CDKN3 (Cyclin-dependent kinase inhibitor 3) in Homo sapiens [Q16667]

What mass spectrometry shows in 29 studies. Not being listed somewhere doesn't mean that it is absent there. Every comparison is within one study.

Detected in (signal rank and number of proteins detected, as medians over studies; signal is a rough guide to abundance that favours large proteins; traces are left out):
- blastocyst	rank 730 of 5800 (1 study)
- NCI-H2030 cells	rank 3200 of 7900 (1 study)
- NCI-H660 cells	rank 4400 of 9500 (1 study)
- BLM cells	rank 4100 of 7700 (1 study)
- 1321N1 cells	rank 5300 of 11000 (1 study)
- HEK293 cells	rank 5100 of 9300 (2 studies, 3500 to 6700)
- LNCaP cells	rank 5000 of 8800 (1 study)
- HAP1 cells	rank 4900 of 8600 (3 studies, 4500 to 5400)
- LPS141 cells	rank 5100 of 8200 (1 study)
- U2OS cells	rank 4900 of 7500 (2 studies, 4700 to 5200)
- glioma stem cells	rank 4800 of 7000 (1 study)
- PC-3 cells	rank 5500 of 9000 (1 study)
- induced pluripotent stem cells	rank 5500 of 8700 (2 studies, 4400 to 6600)
- HCT116 cells	rank 6600 of 11000 (1 study)
- LS180 cells	rank 7200 of 11000 (1 study)
- SK-MEL-28 cells	rank 7500 of 11000 (1 study)

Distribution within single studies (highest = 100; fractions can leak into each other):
- HCC1937 cells 100, LCC2 cells 95, MCF7 cells 66, HCC70 cells 60, down to SK-BR-3 cells 37
- HCC38 cells 100, CAL-51 cells 34, SUM149PT cells 32, HCC1143 cells 29, down to HCC1419 cells 19
- NCI-H2030 cells 100, BLM cells 56, LPS141 cells 34, SK-MEL-147 cells 22, down to Jurkat cells 14

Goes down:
- 6 Gy irradiation (48 h) vs untreated, in PBRM1 knockout cells — human 1BR3-hTERT immortalized fibroblasts — 1.6x (n=2)
- A. baumannii outer membrane vesicles (100 μg/ml, 3 h) vs PBS — human A549 lung epithelial cells — 1.7x (n=5)
- covalent PIN1 inhibitor CL41 vs DMSO — cultured human cells — 1.4x (n=2)
- gefitinib-resistant HCC827/GR vs parental HCC827 — human HCC827 lung adenocarcinoma cells — quantified only in HCC827 parental (n=3)
- PHD2 and GSTP1 double knockout vs control — human HT29 colorectal cancer cells — quantified only in Control (n=3)
- 10 mM FAC vs untreated — human Huh7 hepatoma cells — 1.6x (n=4)
- 10 mM FAC with copper vs untreated — human Huh7 hepatoma cells — 2x (n=4)
- DMAG-17 (3 days) vs untreated — proliferative early-passage human IMR90 lung fibroblasts — quantified only in untreated (n=3)
- serum starvation (0.01% FBS, 1 day) vs complete medium — proliferative early-passage human IMR90 lung fibroblasts — quantified only in untreated (n=3)
- hydrogen peroxide (2 h, lysed 24 h later) vs untreated — proliferative early-passage human IMR90 lung fibroblasts — quantified only in untreated (n=3)
- replicative senescent vs proliferative cells — human IMR90 lung fibroblasts — 1.8x (n=4)
- replicative senescence vs proliferative — human IMR90 lung fibroblasts — 1.7x (n=4)
- day 17 of differentiation vs day 0 — human induced pluripotent stem cells differentiated into keratinocytes in culture — quantified only in Day 0 (n=5)
- TGF-β1 vs untreated — human LX-2 hepatic stellate cell line lysates — 2x (n=6)
- JPH203 vs untreated — human MIA PaCa-2 pancreatic cancer cells — 2.3x (n=3)
- compound T (48 h) vs DMSO — human NCI-H660 cells — 1.9x (n=3)
- RMC-7977 (168 h) vs DMSO — human PANC-1 pancreatic cancer cells — 3.7x (n=3)
- 500 nM brequinar (24 h) vs DMSO — human PaTu-8902 pancreatic cancer cells — 1.7x (n=3)
- 5 uM brequinar (24 h) vs DMSO — human PaTu-8902 pancreatic cancer cells — 2.1x (n=3)
- hypoxia vs normoxia, both at pH 6.4 — human SW1222 colorectal cancer cells — 3x (n=3)
- acidic pH 6.4 vs pH 7.4, both in hypoxia — human SW1222 colorectal cancer cells — 3.4x (n=3)
- SW620 vs SW480 cells — human SW620 colorectal adenocarcinoma cells vs human SW480 colorectal adenocarcinoma cells — 1.7x (n=3)

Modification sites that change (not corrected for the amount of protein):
- S14 and/or S15 phosphorylation (Q16667): 500 nM HSND80 (4 h) vs DMSO — human MDA-MB-231 breast cancer cells — 2x lower (n=4)
- S14 and/or S15 phosphorylation (Q16667): 500 nM HSND80 (24 h) vs DMSO — human MDA-MB-231 breast cancer cells — 2.5x lower (n=4)
- S69 phosphorylation (Q16667): LB-100 (4 µM, 12 h) vs untreated — human SW-480 colorectal adenocarcinoma cells — 1.8x lower (n=4)